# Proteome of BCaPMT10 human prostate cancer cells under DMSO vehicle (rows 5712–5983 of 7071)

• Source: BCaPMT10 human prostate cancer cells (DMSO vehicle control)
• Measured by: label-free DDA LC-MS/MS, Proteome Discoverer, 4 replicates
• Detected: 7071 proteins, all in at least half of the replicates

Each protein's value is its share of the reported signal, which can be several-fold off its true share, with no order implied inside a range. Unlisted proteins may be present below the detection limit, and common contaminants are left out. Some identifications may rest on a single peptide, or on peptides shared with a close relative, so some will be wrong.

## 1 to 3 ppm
• AAMP (Angio-associated migratory cell protein)
• ABCB10 (ATP-binding cassette sub-family B member 10, mitochondrial)
• ABCC8 (ATP-binding cassette sub-family C member 8)
• ABHD16B (ABHD16B)
• ACTN2 (Alpha-actinin-2)
• ACTR10 (Actin-related protein 10)
• ACY1 (Aminoacylase-1)
• ADCY10 (Adenylate cyclase type 10)
• AFMID (Kynurenine formamidase)
• AGO1 (Protein argonaute-1)
• AKAP9 (A-kinase anchor protein 9)
• ANGPT1 (Angiopoietin-1)
• ANKRD28 (Serine/threonine-protein phosphatase 6 regulatory ankyrin repeat subunit A)
• ANKRD62 (Ankyrin repeat domain-containing protein 62)
• ARFGEF2 (Brefeldin A-inhibited guanine nucleotide-exchange protein 2)
• ARHGEF18 (Rho guanine nucleotide exchange factor 18)
• ARIH1 (E3 ubiquitin-protein ligase ARIH1)
• ARL13B (ADP-ribosylation factor-like protein 13B)
• ARL8A (ADP-ribosylation factor-like protein 8A)
• ARMC12 (Armadillo repeat-containing protein 12)
• ASL (Argininosuccinate lyase)
• ASRGL1 (Isoaspartyl peptidase/L-asparaginase)
• ATAD2B (ATPase family AAA domain-containing protein 2B)
• ATP1B4 (Protein ATP1B4)
• ATP2B2 (Plasma membrane calcium-transporting ATPase 2)
• AURKC (Aurora kinase C)
• B4GALT7 (Beta-1,4-galactosyltransferase 7)
• BMI1 (Polycomb complex protein BMI-1)
• BPIFB1 (BPI fold-containing family B member 1)
• BRCC3 (Lys-63-specific deubiquitinase BRCC36)
• BRDT (Bromodomain testis-specific protein)
• BRK1 (Protein BRICK1)
• BRPF3 (Bromodomain and PHD finger-containing protein 3)
• C16orf96 (Uncharacterized protein C16orf96)
• C1GALT1C1 (C1GALT1-specific chaperone 1)
• CAP2 (Adenylyl cyclase-associated protein 2)
• CAVIN3 (Caveolae-associated protein 3)
• CCDC102A (Coiled-coil domain-containing protein 102A)
• CCDC125 (Coiled-coil domain-containing protein 125)
• CCDC25 (Coiled-coil domain-containing protein 25)
• CCDC39 (Coiled-coil domain-containing protein 39)
• CCDC66 (Coiled-coil domain-containing protein 66)
• CCDC80 (Coiled-coil domain-containing protein 80)
• CCNH (Cyclin-H)
• CDH12 (Cadherin-12)
• CDH4 (Cadherin-4)
• CDKN2AIPNL (CDKN2AIP N-terminal-like protein)
• CEP170 (Centrosomal protein of 170 kDa)
• CERS5 (Ceramide synthase 5)
• CLNS1A (Methylosome subunit pICln)
• CNNM4 (Metal transporter CNNM4)
• COL16A1 (Collagen alpha-1(XVI) chain)
• COMTD1 (Catechol O-methyltransferase domain-containing protein 1)
• COQ3 (Ubiquinone biosynthesis O-methyltransferase, mitochondrial)
• CPNE6 (Copine-6)
• CSK (Tyrosine-protein kinase CSK)
• CUL2 (Cullin-2)
• CUTA (Protein CutA)
• CYP24A1 (1,25-dihydroxyvitamin D(3) 24-hydroxylase, mitochondrial)
• DCK (Deoxycytidine kinase)
• DCP1A (mRNA-decapping enzyme 1A)
• DDX4 (Probable ATP-dependent RNA helicase DDX4)
• DIS3L (DIS3-like exonuclease 1)
• DMRTA1 (Doublesex- and mab-3-related transcription factor A1)
• DNAJC25 (DnaJ homolog subfamily C member 25)
• DNMBP (Dynamin-binding protein)
• DPH6 (Diphthine--ammonia ligase)
• DPY19L1 (Protein C-mannosyl-transferase DPY19L1)
• DSN1 (Kinetochore-associated protein DSN1 homolog)
• EIF1AD (Probable RNA-binding protein EIF1AD)
• ENPP1 (Ectonucleotide pyrophosphatase/phosphodiesterase family member 1)
• EOGT (EGF domain-specific O-linked N-acetylglucosamine transferase)
• EPN3 (Epsin-3)
• ERCC2 (General transcription and DNA repair factor IIH helicase subunit XPD)
• FAM111A (Serine protease FAM111A)
• FAM78B (Protein FAM78B)
• FGFBP3 (Fibroblast growth factor-binding protein 3)
• FRAS1 (Extracellular matrix organizing protein FRAS1)
• GABARAPL2 (Gamma-aminobutyric acid receptor-associated protein-like 2)
• GALNT13 (Polypeptide N-acetylgalactosaminyltransferase 13)
• GALNT5 (Polypeptide N-acetylgalactosaminyltransferase 5)
• GDF15 (Growth/differentiation factor 15)
• GIT2 (ARF GTPase-activating protein GIT2)
• GNAQ (Guanine nucleotide-binding protein G(q) subunit alpha)
• GRID2IP (Delphilin)
• GSK3A (Glycogen synthase kinase-3 alpha)
• GSPT2 (Eukaryotic peptide chain release factor GTP-binding subunit ERF3B)
• H2AC25 (Histone H2A type 3)
• H2AC4 (Histone H2A type 1-B/E)
• HBS1L (HBS1-like protein)
• HDX (Highly divergent homeobox)
• HOMER3 (Homer protein homolog 3)
• HOXB1 (Homeobox protein Hox-B1)
• HPS6 (BLOC-2 complex member HPS6)
• HSDL1 (Inactive hydroxysteroid dehydrogenase-like protein 1)
• HSPA1L (Heat shock 70 kDa protein 1-like)
• IFT140 (Intraflagellar transport protein 140 homolog)
• IGF2 (Insulin-like growth factor 2)
• INTS14 (Integrator complex subunit 14)
• ITFG1 (T-cell immunomodulatory protein)
• ITGAD (Integrin alpha-D)
• ITGB2 (Integrin beta-2)
• KIF22 (Kinesin-like protein KIF22)
• KIF26A (Kinesin-like protein KIF26A)
• KIFAP3 (Kinesin-associated protein 3)
• KRBOX1 (KRAB domain-containing protein 1)
• L3HYPDH (Trans-3-hydroxy-L-proline dehydratase)
• LAMA2 (Laminin subunit alpha-2)
• LAMC3 (Laminin subunit gamma-3)
• LBX1 (Transcription factor LBX1)
• LEG1 (Protein LEG1 homolog)
• LGALS12 (Galectin-12)
• LNX1 (E3 ubiquitin-protein ligase LNX)
• LPAR1 (Lysophosphatidic acid receptor 1)
• LRP4 (Low-density lipoprotein receptor-related protein 4)
• LRRC31 (Leucine-rich repeat-containing protein 31)
• LTBP2 (Latent-transforming growth factor beta-binding protein 2)
• LZTR1 (Leucine-zipper-like transcriptional regulator 1)
• LZTS1 (Leucine zipper putative tumor suppressor 1)
• MAN1A2 (Mannosyl-oligosaccharide 1,2-alpha-mannosidase IB)
• MAP7D2 (MAP7 domain-containing protein 2)
• MAPK3 (Mitogen-activated protein kinase 3)
• MAU2 (MAU2 chromatid cohesion factor homolog)
• MDP1 (Magnesium-dependent phosphatase 1)
• MED24 (Mediator of RNA polymerase II transcription subunit 24)
• MED28 (Mediator of RNA polymerase II transcription subunit 28)
• MEFV (Pyrin)
• METTL18 (Histidine protein methyltransferase 1 homolog)
• METTL4 (N(6)-adenine-specific methyltransferase METTL4)
• MEX3A (RNA-binding protein MEX3A)
• MIB1 (E3 ubiquitin-protein ligase MIB1)
• MICAL1 ([F-actin]-monooxygenase MICAL1)
• MLKL (Mixed lineage kinase domain-like protein)
• MLYCD (Malonyl-CoA decarboxylase, mitochondrial)
• MORC4 (MORC family CW-type zinc finger protein 4)
• MPV17 (Mitochondrial inner membrane protein Mpv17)
• MTCL1 (Microtubule cross-linking factor 1)
• MTFR1 (Mitochondrial fission regulator 1)
• MTHFS (5-formyltetrahydrofolate cyclo-ligase)
• MUC17 (Mucin-17)
• MX1 (Interferon-induced GTP-binding protein Mx1)
• MYH11 (Myosin-11)
• MYH16 (Putative uncharacterized protein MYH16)
• MYL1 (Myosin light chain 1/3, skeletal muscle isoform)
• MYO3B (Myosin-IIIb)
• MYOG (Myogenin)
• N4BP2L2 (NEDD4-binding protein 2-like 2)
• NAA16 (N-alpha-acetyltransferase 16, NatA auxiliary subunit)
• NAA30 (N-alpha-acetyltransferase 30)
• NECAB2 (N-terminal EF-hand calcium-binding protein 2)
• NFKBIE (NF-kappa-B inhibitor epsilon)
• NKAPL (NKAP-like protein)
• NOL8 (Nucleolar protein 8)
• NOM1 (Nucleolar MIF4G domain-containing protein 1)
• NUDT11 (Diphosphoinositol polyphosphate phosphohydrolase 3-beta)
• NVL (Nuclear valosin-containing protein-like)
• OMA1 (Metalloendopeptidase OMA1, mitochondrial)
• OPHN1 (Oligophrenin-1)
• OPLAH (5-oxoprolinase)
• OSMR (Oncostatin-M-specific receptor subunit beta)
• OXNAD1 (Oxidoreductase NAD-binding domain-containing protein 1)
• P4HA3 (Prolyl 4-hydroxylase subunit alpha-3)
• PARVA (Alpha-parvin)
• PBRM1 (Protein polybromo-1)
• PCSK7 (Proprotein convertase subtilisin/kexin type 7)
• PEX1 (Peroxisomal ATPase PEX1)
• PEX16 (Peroxisomal membrane protein PEX16)
• PHF2 (Lysine-specific demethylase PHF2)
• PIGBOS1 (Protein PIGBOS1)
• PKLR (Pyruvate kinase PKLR)
• PLA2G4C (Cytosolic phospholipase A2 gamma)
• PLPPR4 (Phospholipid phosphatase-related protein type 4)
• POLA2 (DNA polymerase alpha subunit B)
• POTEI (POTE ankyrin domain family member I)
• PPIL3 (Peptidyl-prolyl cis-trans isomerase-like 3)
• PPP2CB (Serine/threonine-protein phosphatase 2A catalytic subunit beta isoform)
• PPP2R5D (Serine/threonine-protein phosphatase 2A 56 kDa regulatory subunit delta isoform)
• PRKAG1 (5'-AMP-activated protein kinase subunit gamma-1)
• PRKCB (Protein kinase C beta type)
• PRKCG (Protein kinase C gamma type)
• PRSS47P (Putative serine protease 47)
• PSMB10 (Proteasome subunit beta type-10)
• PTCD1 (Pentatricopeptide repeat-containing protein 1, mitochondrial)
• PTPRU (Receptor-type tyrosine-protein phosphatase U)
• RAB11FIP4 (Rab11 family-interacting protein 4)
• RAB8B (Ras-related protein Rab-8B)
• RABL2B (Rab-like protein 2B)
• RAD18 (E3 ubiquitin-protein ligase RAD18)
• RALBP1 (RalA-binding protein 1)
• RASA1 (Ras GTPase-activating protein 1)
• RFX3 (Transcription factor RFX3)
• RGPD3 (RanBP2-like and GRIP domain-containing protein 3)
• RICTOR (Rapamycin-insensitive companion of mTOR)
• RNF126 (E3 ubiquitin-protein ligase RNF126)
• RNGTT (mRNA-capping enzyme)
• RPE (Ribulose-phosphate 3-epimerase)
• RPS6KA4 (Ribosomal protein S6 kinase alpha-4)
• RPUSD2 (Pseudouridylate synthase RPUSD2)
• RWDD1 (RWD domain-containing protein 1)
• SAP30 (Histone deacetylase complex subunit SAP30)
• SDE2 (Splicing regulator SDE2)
• SGMS1 (Phosphatidylcholine:ceramide cholinephosphotransferase 1)
• SHANK2 (SH3 and multiple ankyrin repeat domains protein 2)
• SLC12A7 (Solute carrier family 12 member 7)
• SLC1A3 (Excitatory amino acid transporter 1)
• SLC20A1 (Sodium-dependent phosphate transporter 1)
• SLC20A2 (Sodium-dependent phosphate transporter 2)
• SLC22A16 (Solute carrier family 22 member 16)
• SLC25A32 (Solute carrier family 25 member 32)
• SLC39A10 (Zinc transporter ZIP10)
• SLC6A11 (Sodium- and chloride-dependent GABA transporter 3)
• SLC6A6 (Sodium- and chloride-dependent taurine transporter)
• SMARCD3 (SWI/SNF-related matrix-associated actin-dependent regulator of chromatin subfamily D member 3)
• SMC1B (Structural maintenance of chromosomes protein 1B)
• SMIM11 (Small integral membrane protein 11)
• SMYD5 (Protein-lysine N-trimethyltransferase SMYD5)
• SNX27 (Sorting nexin-27)
• SOCS7 (Suppressor of cytokine signaling 7)
• SPARC (SPARC)
• SPNS1 (Protein spinster homolog 1)
• SPTB (Spectrin beta chain, erythrocytic)
• STK10 (Serine/threonine-protein kinase 10)
• STMN3 (Stathmin-3)
• SUDS3 (Sin3 histone deacetylase corepressor complex component SDS3)
• SUMF1 (Formylglycine-generating enzyme)
• SUPT3H (Transcription initiation protein SPT3 homolog)
• SYNE2 (Nesprin-2)
• TANGO6 (Transport and Golgi organization protein 6 homolog)
• TBCD (Tubulin-specific chaperone D)
• TBCE (Tubulin-specific chaperone E)
• TBX4 (T-box transcription factor TBX4)
• TCF12 (Transcription factor 12)
• TEFM (Transcription elongation factor, mitochondrial)
• THRB (Thyroid hormone receptor beta)
• TICRR (Treslin)
• TIMM22 (Mitochondrial import inner membrane translocase subunit Tim22)
• TKFC (Triokinase/FMN cyclase)
• TLCD1 (TLC domain-containing protein 1)
• TMEM140 (Transmembrane protein 140)
• TNFRSF10B (Tumor necrosis factor receptor superfamily member 10B)
• TNIK (TRAF2 and NCK-interacting protein kinase)
• TOR4A (Torsin-4A)
• TOX2 (TOX high mobility group box family member 2)
• TPD52L1 (Tumor protein D53)
• TRIOBP (TRIO and F-actin-binding protein)
• TRIT1 (tRNA dimethylallyltransferase)
• TRPC4 (Short transient receptor potential channel 4)
• TRPM6 (Transient receptor potential cation channel subfamily M member 6)
• TSSC4 (U5 small nuclear ribonucleoprotein TSSC4)
• TTC19 (Tetratricopeptide repeat protein 19, mitochondrial)
• TTI1 (TELO2-interacting protein 1 homolog)
• TVP23C (Golgi apparatus membrane protein TVP23 homolog C)
• TYMS (Thymidylate synthase)
• UBQLN4 (Ubiquilin-4)
• UCK2 (Uridine-cytidine kinase 2)
• USP22 (Ubiquitin carboxyl-terminal hydrolase 22)
• USP36 (Ubiquitin carboxyl-terminal hydrolase 36)
• VARS2 (Valine--tRNA ligase, mitochondrial)
• VPS28 (Vacuolar protein sorting-associated protein 28 homolog)
• WBP1 (WW domain-binding protein 1)
• WNT10A (Protein Wnt-10a)
• XIRP2 (Xin actin-binding repeat-containing protein 2)
• ZBED1 (E3 SUMO-protein ligase ZBED1)
• ZBTB47 (Zinc finger and BTB domain-containing protein 47)
• ZBTB8OS (Protein archease)
• ZMYM1 (Zinc finger MYM-type protein 1)
• ZMYM2 (Zinc finger MYM-type protein 2)
• ZNF233 (Zinc finger protein 233)
• ZNF281 (Zinc finger protein 281)
• ZNF740 (Zinc finger protein 740)
• ZSCAN31 (Zinc finger and SCAN domain-containing protein 31)
• ZZZ3 (ZZ-type zinc finger-containing protein 3)